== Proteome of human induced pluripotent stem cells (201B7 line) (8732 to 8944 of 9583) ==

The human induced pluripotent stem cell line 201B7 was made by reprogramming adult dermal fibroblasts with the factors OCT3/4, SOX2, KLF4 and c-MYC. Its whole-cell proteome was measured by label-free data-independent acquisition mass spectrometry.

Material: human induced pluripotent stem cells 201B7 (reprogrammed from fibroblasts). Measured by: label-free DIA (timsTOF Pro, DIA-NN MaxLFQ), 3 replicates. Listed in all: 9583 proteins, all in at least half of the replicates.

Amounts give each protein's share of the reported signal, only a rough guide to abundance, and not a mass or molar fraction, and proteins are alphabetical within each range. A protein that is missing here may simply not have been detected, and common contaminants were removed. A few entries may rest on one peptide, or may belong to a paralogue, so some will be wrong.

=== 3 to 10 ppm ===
Alpha/beta hydrolase domain-containing protein 17A (ABHD17A) [Q96GS6]; Disintegrin and metalloproteinase domain-containing protein 23 (ADAM23) [O75077]; A disintegrin and metalloproteinase with thrombospondin motifs 4 (ADAMTS4) [O75173]; Adhesion G protein-coupled receptor D2 (ADGRD2) [Q7Z7M1]; ALK tyrosine kinase receptor (ALK) [Q9UM73]; Alpha-protein kinase 2 (ALPK2) [Q86TB3]; Ankyrin repeat and SAM domain-containing protein 6 (ANKS6) [Q68DC2]; Rho GTPase-activating protein 22 (ARHGAP22) [Q7Z5H3]; Ankyrin repeat and SOCS box protein 1 (ASB1) [Q9Y576]; Ankyrin repeat and SOCS box protein 9 (ASB9) [Q96DX5]; BEN domain-containing protein 5 (BEND5) [Q7L4P6]; BPI fold-containing family B member 6 (BPIFB6) [Q8NFQ5]; Transcription factor IIIB 90 kDa subunit (BRF1) [Q92994]; Protein BTG3 (BTG3) [Q14201]; Renal cancer differentiation gene 1 protein (C4orf46) [Q504U0]; CDK5 and ABL1 enzyme substrate 2 (CABLES2) [Q9BTV7]; Voltage-dependent L-type calcium channel subunit alpha-1F (CACNA1F) [O60840]; Voltage-dependent T-type calcium channel subunit alpha-1H (CACNA1H) [O95180]; Calcitonin gene-related peptide type 1 receptor (CALCRL) [Q16602]; Caveolae-associated protein 3 (CAVIN3) [Q969G5]; Coiled-coil domain-containing protein 175 (CCDC175) [P0C221].
Coiled-coil domain-containing protein 32 (CCDC32) [Q9BV29]; Coiled-coil domain-containing protein 82 (CCDC82) [Q8N4S0]; Lymphocyte function-associated antigen 3 (CD58) [P19256]; CDC42 small effector protein 1 (CDC42SE1) [Q9NRR8]; Centrosomal protein of 89 kDa (CEP89) [Q96ST8]; Ceramide kinase (CERK) [Q8TCT0]; Cilia- and flagella-associated protein 46 (CFAP46) [Q8IYW2]; Coiled-coil-helix-coiled-coil-helix domain-containing protein 7 (CHCHD7) [Q9BUK0]; Chordin-like protein 1 (CHRDL1) [Q9BU40]; Carbohydrate sulfotransferase 11 (CHST11) [Q9NPF2]; Carbohydrate sulfotransferase 12 (CHST12) [Q9NRB3]; Chloride channel protein 2 (CLCN2) [P51788]; CAP-Gly domain-containing linker protein 3 (CLIP3) [Q96DZ5]; Battenin (CLN3) [Q13286]; Collagen alpha-5(IV) chain (COL4A5) [P29400]; Protoheme IX farnesyltransferase, mitochondrial (COX10) [Q12887]; Carboxypeptidase Q (CPQ) [Q9Y646]; Cyclic AMP-responsive element-binding protein 3 (CREB3) [O43889]; CREB-regulated transcription coactivator 2 (CRTC2) [Q53ET0]; Centriolar satellite-associated tubulin polyglutamylase complex regulator 1 (CSTPP1) [Q9H6J7]; Cytochrome P450 4F11 (CYP4F11) [Q9HBI6].
Disks large homolog 4 (DLG4) [P78352]; Dynamin-1-like protein (DNM1L) [O00429]; Dual serine/threonine and tyrosine protein kinase (DSTYK) [Q6XUX3]; tRNA-uridine aminocarboxypropyltransferase 1 (DTWD1) [Q8N5C7]; Transcription factor E4F1 (E4F1) [Q66K89]; Interleukin-27 subunit beta (EBI3) [Q14213]; Transcription elongation factor 1 homolog (ELOF1) [P60002]; Homeobox protein EMX1 (EMX1) [Q04741]; Endonuclease V (ENDOV) [Q8N8Q3]; Ectonucleotide pyrophosphatase/phosphodiesterase family member 5 (ENPP5) [Q9UJA9]; Endogenous retroviral envelope protein HEMO (ERVMER34-1) [Q9H9K5]; Serine protease FAM111A (FAM111A) [Q96PZ2]; Protein FAM131B (FAM131B) [Q86XD5]; F-box only protein 42 (FBXO42) [Q6P3S6]; Fibroblast growth factor receptor 3 (FGFR3) [P22607]; FHF complex subunit HOOK-interacting protein 1B (FHIP1B) [Q8N612]; Folliculin-interacting protein 1 (FNIP1) [Q8TF40]; FERM domain-containing protein 5 (FRMD5) [Q7Z6J6]; Fibroblast growth factor receptor substrate 2 (FRS2) [Q8WU20]; GRB2-associated-binding protein 2 (GAB2) [Q9UQC2]; Polypeptide N-acetylgalactosaminyltransferase 13 (GALNT13) [Q8IUC8].
GAS2-like protein 3 (GAS2L3) [Q86XJ1]; Glycoprotein integral membrane protein 1 (GINM1) [Q9NU53]; Transcriptional activator GLI3 (GLI3) [P10071]; Glycine N-acyltransferase-like protein 1 (GLYATL1) [Q969I3]; General transcription factor IIH subunit 2 (GTF2H2) [Q13888]; General transcription factor IIH subunit 2-like protein (GTF2H2C) [Q6P1K8]; HAUS augmin-like complex subunit 7 (HAUS7) [Q99871]; Histidine decarboxylase (HDC) [P19113]; Highly divergent homeobox (HDX) [Q7Z353]; Probable E3 ubiquitin-protein ligase HECTD4 (HECTD4) [Q9Y4D8]; E3 ubiquitin-protein ligase HECW1 (HECW1) [Q76N89]; Homeobox protein Hox-C6 (HOXC6) [P09630]; DNA-binding protein inhibitor ID-4 (ID4) [P47928]; Interferon-induced transmembrane protein 2 (IFITM2) [Q01629]; Inhibin beta A chain (INHBA) [P08476]; IQ and AAA domain-containing protein 1-like (IQCA1L) [A6NCM1]; Kinesin-like protein KIF26A (KIF26A) [Q9ULI4]; Kelch domain-containing protein 7A (KLHDC7A) [Q5VTJ3]; Ligand-dependent nuclear receptor corepressor-like protein (LCORL) [Q8N3X6]; Protein LDOC1 (LDOC1) [O95751]; Ligand of Numb protein X 2 (LNX2) [Q8N448].
Lysophosphatidylcholine acyltransferase 2 (LPCAT2) [Q7L5N7]; Phosphatidate phosphatase LPIN1 (LPIN1) [Q14693]; Leucine-rich repeat-containing protein 4B (LRRC4B) [Q9NT99]; Protein LTO1 homolog (LTO1) [Q8WV07]; Leucine zipper putative tumor suppressor 1 (LZTS1) [Q9Y250]; Mitogen-activated protein kinase kinase kinase 6 (MAP3K6) [O95382]; MARVEL domain-containing protein 3 (MARVELD3) [Q96A59]; Microtubule-associated serine/threonine-protein kinase 1 (MAST1) [Q9Y2H9]; Membrane-bound transcription factor site-1 protease (MBTPS1) [Q14703]; Protein MCM10 homolog (MCM10) [Q7L590]; DNA helicase MCM9 (MCM9) [Q9NXL9]; Tyrosine-protein kinase Mer (MERTK) [Q12866]; Alpha-1,6-mannosylglycoprotein 6-beta-N-acetylglucosaminyltransferase A (MGAT5) [Q09328]; MHC class I polypeptide-related sequence A (MICA) [Q29983]; Mirror-image polydactyly gene 1 protein (MIPOL1) [Q8TD10]; MLX-interacting protein (MLXIP) [Q9HAP2]; Mitochondrial pyruvate carrier 1 (MPC1) [Q9Y5U8]; Metallothionein-1X (MT1X) [P80297]; Transcription termination factor 1, mitochondrial (MTERF1) [Q99551]; Phosphatidylinositol-3,5-bisphosphate 3-phosphatase MTMR4 (MTMR4) [Q9NYA4]; Peptide chain release factor 1-like, mitochondrial (MTRF1L) [Q9UGC7].
Myoneurin (MYNN) [Q9NPC7]; Unconventional myosin-If (MYO1F) [O00160]; NAC-alpha domain-containing protein 1 (NACAD) [O15069]; Nuclear apoptosis-inducing factor 1 (NAIF1) [Q69YI7]; Protein NDRG1 (NDRG1) [Q92597]; NADH dehydrogenase [ubiquinone] 1 alpha subcomplex subunit 1 (NDUFA1) [O15239]; NADH dehydrogenase [ubiquinone] 1 beta subcomplex subunit 2, mitochondrial (NDUFB2) [O95178]; Serine/threonine-protein kinase NLK (NLK) [Q9UBE8]; Nephrocystin-1 (NPHP1) [O15259]; Glucocorticoid receptor (NR3C1) [P04150]; Nuclear receptor-binding protein 2 (NRBP2) [Q9NSY0]; Putative methyltransferase NSUN7 (NSUN7) [Q8NE18]; Ornithine decarboxylase antizyme 2 (OAZ2) [O95190]; Sesquipedalian-1 (PHETA1) [Q8N4B1]; PH domain leucine-rich repeat-containing protein phosphatase 2 (PHLPP2) [Q6ZVD8]; GPI ethanolamine phosphate transferase 2, catalytic subunit (PIGG) [Q5H8A4]; Putative postmeiotic segregation increased 2-like protein 11 (PMS2P11) [Q13670]; Phenylethanolamine N-methyltransferase (PNMT) [P11086]; Centrosomal protein POC5 (POC5) [Q8NA72]; Protein phosphatase 1 regulatory subunit 3D (PPP1R3D) [O95685]; Presenilin-2 (PSEN2) [P49810].
Prostaglandin reductase 3 (PTGR3) [Q8N4Q0]; Receptor-type tyrosine-protein phosphatase U (PTPRU) [Q92729]; R3H domain-containing protein 4 (R3HDM4) [Q96D70]; Rab11 family-interacting protein 5 (RAB11FIP5) [Q9BXF6]; RPA-related protein RADX (RADX) [Q6NSI4]; DNA endonuclease RBBP8 (RBBP8) [Q99708]; Retinoid-binding protein 7 (RBP7) [Q96R05]; GTP-binding protein REM 2 (REM2) [Q8IYK8]; Ral guanine nucleotide dissociation stimulator-like 3 (RGL3) [Q3MIN7]; Rho-related GTP-binding protein RhoF (RHOF) [Q9HBH0]; Rho family-interacting cell polarization regulator 2 (RIPOR2) [Q9Y4F9]; GTP-binding protein Rit1 (RIT1) [Q92963]; Regulator of microtubule dynamics protein 2 (RMDN2) [Q96LZ7]; RING finger protein 122 (RNF122) [Q9H9V4]; E3 ubiquitin-protein ligase RNF166 (RNF166) [Q96A37]; E3 ubiquitin-protein ligase RNF26 (RNF26) [Q9BY78]; Rhotekin-2 (RTKN2) [Q8IZC4]; Protein strawberry notch homolog 2 (SBNO2) [Q9Y2G9]; Semaphorin-5A (SEMA5A) [Q13591]; O-phosphoseryl-tRNA(Sec) selenium transferase (SEPSECS) [Q9HD40]; Sestrin-1 (SESN1) [Q9Y6P5].
Histone-lysine N-methyltransferase SETD5 (SETD5) [Q9C0A6]; Protein SFI1 homolog (SFI1) [A8K8P3]; Swi5-dependent recombination DNA repair protein 1 homolog (SFR1) [Q86XK3]; Small G protein signaling modulator 1 (SGSM1) [Q2NKQ1]; Small G protein signaling modulator 3 (SGSM3) [Q96HU1]; SH2 domain-containing protein 1B (SH2D1B) [O14796]; E3 ubiquitin-protein ligase SIAH2 (SIAH2) [O43255]; Solute carrier family 25 member 16 (SLC25A16) [P16260]; Mitochondrial adenyl nucleotide antiporter SLC25A25 (SLC25A25) [Q6KCM7]; Solute carrier family 25 member 53 (SLC25A53) [Q5H9E4]; Solute carrier family 35 member F6 (SLC35F6) [Q8N357]; Solute carrier family 41 member 3 (SLC41A3) [Q96GZ6]; SMC5-SMC6 complex localization factor protein 1 (SLF1) [Q9BQI6]; Schlafen family member 5 (SLFN5) [Q08AF3]; Sterol O-acyltransferase 1 (SOAT1) [P35610]; Sperm-associated antigen 6 (SPAG6) [O75602]; SRR1-like protein (SRRD) [Q9UH36]; Calcium-responsive transactivator (SS18L1) [O75177]; Protein phosphatase Slingshot homolog 2 (SSH2) [Q76I76]; CMP-N-acetylneuraminate-beta-galactosamide-alpha-2,3-sialyltransferase 2 (ST3GAL2) [Q16842]; Type 2 lactosamine alpha-2,3-sialyltransferase (ST3GAL6) [Q9Y274].
Alpha-N-acetylgalactosaminide alpha-2,6-sialyltransferase 3 (ST6GALNAC3) [Q8NDV1]; AMSH-like protease (STAMBPL1) [Q96FJ0]; Signal transducer and activator of transcription 3 (STAT3) [P40763]; CST complex subunit STN1 (STN1) [Q9H668]; SUN domain-containing ossification factor (SUCO) [Q9UBS9]; Small vasohibin-binding protein (SVBP) [Q8N300]; KICSTOR complex protein SZT2 (SZT2) [Q5T011]; Transcription initiation factor TFIID subunit 4B (TAF4B) [Q92750]; TBC1 domain family member 25 (TBC1D25) [Q3MII6]; Tissue factor pathway inhibitor 2 (TFPI2) [P48307]; U6 snRNA (guanine-N(2))-methyltransferase THUMPD2 (THUMPD2) [Q9BTF0]; Transmembrane protein 138 (TMEM138) [Q9NPI0]; Transmembrane protein 158 (TMEM158) [Q8WZ71]; Transmembrane protein 39A (TMEM39A) [Q9NV64]; Transmembrane protein 59-like (TMEM59L) [Q9UK28]; Meckelin (TMEM67) [Q5HYA8]; Activated CDC42 kinase 1 (TNK2) [Q07912]; Probable tRNA (uracil-O(2)-)-methyltransferase (TRMT44) [Q8IYL2]; TSC22 domain family protein 3 (TSC22D3) [Q99576]; Tuftelin (TUFT1) [Q9NNX1]; Ubiquinol-cytochrome c reductase complex assembly factor 4 (UQCC4) [Q4G0I0].
Ubiquitin carboxyl-terminal hydrolase 30 (USP30) [Q70CQ3]; U3 small nucleolar RNA-associated protein 14 homolog C (UTP14C) [Q5TAP6]; Actin-binding protein WASF3 (WASF3) [Q9UPY6]; WD repeat-containing protein 38 (WDR38) [Q5JTN6]; WD repeat domain phosphoinositide-interacting protein 1 (WIPI1) [Q5MNZ9]; Zinc finger and BTB domain-containing protein 1 (ZBTB1) [Q9Y2K1]; Zinc finger protein 1 homolog (ZFP1) [Q6P2D0]; Zinc finger protein with KRAB and SCAN domains 2 (ZKSCAN2) [Q63HK3]; Zinc finger matrin-type protein 5 (ZMAT5) [Q9UDW3]; Zinc finger MYM-type protein 6 (ZMYM6) [O95789]; MYND-type zinc finger-containing chromatin reader ZMYND8 (ZMYND8) [Q9ULU4]; Zinc finger protein 184 (ZNF184) [Q99676]; Zinc finger protein 264 (ZNF264) [O43296]; Zinc finger protein 317 (ZNF317) [Q96PQ6]; Zinc finger protein 516 (ZNF516) [Q92618]; Zinc finger protein 562 (ZNF562) [Q6V9R5]; Zinc finger protein 677 (ZNF677) [Q86XU0]; Zinc finger protein 692 (ZNF692) [Q9BU19]; Zinc finger protein 704 (ZNF704) [Q6ZNC4]; Zinc finger protein 718 (ZNF718) [Q3SXZ3]; Zinc finger protein 780A (ZNF780A) [O75290].
Zinc finger protein 791 (ZNF791) [Q3KP31]; Zinc finger protein 837 (ZNF837) [Q96EG3]; Zinc finger SWIM domain-containing protein 5 (ZSWIM5) [Q9P217].